# Mus musculus Prg4 (Proteoglycan 4)

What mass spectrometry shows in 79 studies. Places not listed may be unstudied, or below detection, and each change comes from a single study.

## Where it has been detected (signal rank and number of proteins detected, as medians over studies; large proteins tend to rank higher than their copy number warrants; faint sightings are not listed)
- synovial fluid: no. 22 of 2000 (1 study)
- tendon: no. 94 of 2300 (3 studies, 30 to 520)
- peritoneal exudate cells: no. 210 of 4700 (1 study)
- blood plasma (Mus musculus with Candida albicans): no. 100 of 450 (1 study)
- forepaw: no. 220 of 1800 (1 study)
- peritoneal macrophages: no. 500 of 6800 (1 study)
- ascites: no. 310 of 1500 (2 studies, 270 to 350)
- blood serum: no. 220 of 680 (4 studies, 100 to 410)
- peritoneal mast cells: no. 660 of 4700 (1 study)
- cardiomyocytes: no. 790 of 5500 (1 study)
- cerebrospinal fluid: no. 380 of 1100 (7 studies, 190 to 560)
- blood plasma: no. 440 of 900 (8 studies, middle half 350 to 550)
- nucleus pulposus: no. 1000 of 4300 (1 study)
- muscle-tendon junction: no. 920 of 3400 (1 study)
- blood myeloid cells: no. 1400 of 6000 (1 study)
- thoracic aorta: no. 2500 of 7900 (1 study)
- RAW264.7 cells: no. 1600 of 2800 (1 study)
- diaphragm: no. 2500 of 6100 (1 study)
- blood basophils: no. 2000 of 3700 (1 study)
- hepatocytes: no. 3100 of 7100 (2 studies, 2600 to 3600)
- pelvis: no. 2900 of 6100 (1 study)
- skin fibroblasts: no. 3000 of 5400 (1 study)
- soleus muscle: no. 2700 of 4200 (1 study)
- paw skin: no. 3800 of 6900 (2 studies)
- liver: no. 3900 of 6700 (14 studies, middle half 2600 to 4500)
- bone marrow: no. 4300 of 6200 (1 study)

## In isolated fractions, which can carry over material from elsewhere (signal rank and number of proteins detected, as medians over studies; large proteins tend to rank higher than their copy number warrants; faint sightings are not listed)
- tail tendon, soluble fraction: no. 41 of 2600 (1 study)
- tail tendon, high salt/SDS extract: no. 36 of 1100 (1 study)
- blood serum, depleted of abundant proteins: no. 45 of 1700 (2 studies, 38 to 52)
- blood plasma, extracellular vesicles: no. 110 of 1700 (2 studies, 22 to 200)
- blood plasma, extracellular vesicles (Mus musculus with Homo sapiens with Plasmodium vivax): no. 65 of 250 (1 study)
- primary hepatocytes, culture medium: no. 530 of 2900 (1 study)

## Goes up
- Lactobacillus reuteri lysate vs untreated, day 2 of differentiation — 3T3-L1 adipocytes differentiated in culture — 2.3x (n=4)
- high-fat diet vs normal chow diet — aorta arch of adult male Ldlr-/- mice — 11x (n=5)
- high-fat diet vs regular chow diet, 3 months — aorta of Ldlr-deficient mice — 3.3x (n=4)
- high-fat diet vs regular chow diet, 6 months — aorta of Ldlr-deficient mice — 15x (n=4)
- Candida albicans infection vs naive, in TCRα-deficient mice — blood plasma of TCRα-deficient mice — quantified only in TCRα-/- infected (n=6)
- yeast infection (72 h) vs naive, in TCRα-knockout mice — blood plasma of 8-week-old TCRα-knockout mice — quantified only in TCRα-/- infected (n=6)
- 5 days after Trypanosoma brucei brucei infection vs before infection, in control Black mice — blood plasma of C57BL/6 (Black) mice — 23x (n=4)
- 5 days after Trypanosoma brucei brucei infection vs before infection, in haptoglobin-knockout mice — blood plasma of haptoglobin-knockout mice — 23x (n=4)
- 12 days after Trypanosoma brucei brucei infection vs before infection, in control Black mice — blood plasma of C57BL/6 (Black) mice — 4.5x (n=3)
- 12 days after Trypanosoma brucei brucei infection vs before infection, in haptoglobin-knockout mice — blood plasma of haptoglobin-knockout mice — 4.7x (n=3)
- malaria-associated ARDS at 7 days post-infection vs uninfected control — serum of adult male DBA/2 mice — 6.6x (n=4)
- malaria-associated ARDS at 9 days post-infection vs uninfected control — serum of adult male DBA/2 mice — 4.3x (n=4)
- adenine-induced chronic kidney disease vs control diet, both vehicle-treated — blood serum of adult male C57BL/6JCrl mice — 3.8x (n=5)
- A30P alpha-synuclein transgenic vs wild type, at 18 months of age — cerebrospinal fluid of mice — 1.7x (n=6)
- TGFB1 vs untreated, in wild-type hepatocytes — conditioned medium (secretome) of cultured wild-type mouse hepatocytes — quantified only in WT TGFB1 (n=4)
- TGFB1 vs untreated, in c-Rel knockout hepatocytes — conditioned medium (secretome) of cultured c-Rel knockout mouse hepatocytes — 2.7x (n=4)
- DEN-induced tumor vs saline-treated liver — mitochondria isolated from liver of adult C3H/HeJ mice — 4.9x (n=8)
- DEN-induced tumor vs nontumor tissue of DEN-treated mice — mitochondria isolated from liver of adult C3H/HeJ mice — 4.5x (n=9)
- SEKI melanoma xenograft cachexia vs tumour-free controls, females — liver of BALB/c nude mice — 2.2x (n=2)
- SEKI melanoma xenograft cachexia vs tumour-free controls, males — liver of BALB/c nude mice — 2.7x (n=2)
- CDAHFD vs regular chow — liver of mice — 3.1x (n=6)
- 2% cholesterol vs none, both Coasy ASO on CDAHFD — liver of mice — 2.2x (n=6)
- CCl4 vs olive oil control — liver of male C57BL/6 mice — 2.3x (n=3)
- hepatocyte Tsc1 knockout with RagA GTP vs wild type — livers of adult female mice after 24 h fasting — 3.2x (n=4)
- hepatocyte-specific Atg7 knockout vs control — cytoplasmic fraction of livers from 3-month-old C57BL/6 mice — 3.6x
- C26 tumour-bearing cachexia vs PBS control, both vehicle-treated — liver of adult male CD2F1 mice — 16x (n=4)
- high-fat diet vs normal chow diet — liver of mice — 2.3x (n=8)
- Pkp2 conditional knockout vs control — right ventricle of mice — 2.4x (n=5)
- early pachytene vs zygotene spermatocytes — sorted male germ cells from mouse testis — 1.7x (n=3)

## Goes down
- LPS (10 ng/ml, 24 h) vs untreated — bone marrow-derived macrophages differentiated in vitro with M-CSF from C57BL/6J mice — 1.9x (n=4)
- NPLC0393 vs no NPLC0393, both with CCl4 — liver of male C57BL/6 mice — 2x (n=3)
- 450 mOsm/l medium vs 350 mOsm/l control, both at 37 °C — quiescent primary lung fibroblasts from mice, grown to confluence in culture — 1.7x (n=2)
- 32 °C vs 37 °C, both in 350 mOsm/l medium — quiescent primary lung fibroblasts from mice, grown to confluence in culture — 1.7x (n=2)
- IFN-γ activation vs resting — phagosomes isolated from RAW264.7 mouse macrophages — 2.8x (n=3)
- zygotene vs leptotene spermatocytes — sorted male germ cells from mouse testis — 2x (n=3)
- oim/oim vs wild type, C57BL/6J background — tail tendon of 18-week-old female C57BL/6J mice, high-salt and SDS extract fraction — 3.9x (n=3)

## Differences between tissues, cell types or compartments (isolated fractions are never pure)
- sorted mast cells vs total peritoneal exudate cells — Mus musculus — 2.6x lower (n=6)
- tendon vs central muscle — soleus muscle of mice, dissected into parts — 22x higher (n=4)
- tendon vs muscle-tendon junction — soleus muscle of mice, dissected into parts — 3.7x higher (n=4)

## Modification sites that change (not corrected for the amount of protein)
- T716 O-GalNAc glycosylation (Q9JM99): Galnt3 knockout vs wild type — submandibular gland of six-month-old female mice — 1.9x higher (n=2)
- T716 O-GalNAc glycosylation (Q9JM99): Galnt3 knockout vs wild type — submandibular gland of six-month-old male mice — 2.6x lower (n=2)
- T732 O-GalNAc glycosylation (Q9JM99): Galnt3 knockout vs wild type — submandibular gland of six-month-old male mice — 2.8x lower (n=2)
- T766 O-GalNAc glycosylation (Q9JM99): Galnt3 knockout vs wild type — submandibular gland of six-month-old female mice — 1.5x higher (n=2)
- T766 O-GalNAc glycosylation (Q9JM99): Galnt3 knockout vs wild type — submandibular gland of six-month-old male mice — 1.7x lower (n=2)